# ZMO0634 – Flagellar M-ring protein FliF, Zymomonas mobilis

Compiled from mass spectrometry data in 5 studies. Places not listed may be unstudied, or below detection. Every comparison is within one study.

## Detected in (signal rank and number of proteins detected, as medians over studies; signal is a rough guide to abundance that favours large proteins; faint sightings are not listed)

cultured cells  no. 690 of 1500 (5 studies, 600 to 920)

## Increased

oxygen exposure for 120 min vs anaerobic time zero — Zymomonas mobilis ZM4 cultures in minimal glucose medium — 1.7x (n=3)
minimal vs rich medium, anaerobic, growth phase — Zymomonas mobilis ZM4 cells grown in minimal medium with glucose vs Zymomonas mobilis ZM4 cells grown in rich medium with glucose — 1.6x (n=3)
minimal vs rich medium, anaerobic, stationary phase — Zymomonas mobilis ZM4 cells grown in minimal medium with glucose vs Zymomonas mobilis ZM4 cells grown in rich medium with glucose — 2x (n=3)
0.3 M ethanol vs untreated minimal medium — Zymomonas mobilis ZM4 cultures grown anaerobically — 1.6x (n=3)

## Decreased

cellobiose-adapted growth vs glucose growth — cell pellets of Zymomonas mobilis ZM4 expressing Caulobacter crescentus glycosyl hydrolase GH3 — 1.8x (n=3)
sucrose-adapted growth vs glucose growth — cell pellets of Zymomonas mobilis ZM4 expressing Caulobacter crescentus glycosyl hydrolase GH3 — 1.5x (n=3)
aerobic vs anaerobic growth, rich medium, stationary phase — Zymomonas mobilis ZM4 cells grown in rich medium with glucose — 2.3x (n=3)
6 h vs first sample during ammonium-limited shift to N2 fixation — anaerobic minimal-medium cultures of Zymomonas mobilis ZM4 grown on glucose — 1.9x (n=3)
100% hydrolysate vs minimal medium — Zymomonas mobilis ZM4 cultures grown anaerobically — 2.4x (n=3)